Schizosaccharomyces pombe tif224, Translation initiation factor eIF2B subunit delta [Q09924]

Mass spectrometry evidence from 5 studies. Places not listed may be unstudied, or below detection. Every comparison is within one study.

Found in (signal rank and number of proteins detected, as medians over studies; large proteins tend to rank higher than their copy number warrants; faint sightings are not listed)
- cultured cells	#1100 of 2400 (4 studies, 730 to 1200)

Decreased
- phosphate-free medium for 8 h vs before starvation — Schizosaccharomyces pombe whole-cell lysates — 1.5x
- phosphate-free medium for 12 h vs before starvation — Schizosaccharomyces pombe whole-cell lysates — 1.6x
- phosphate-free medium for 24 h vs before starvation — Schizosaccharomyces pombe whole-cell lysates — 1.9x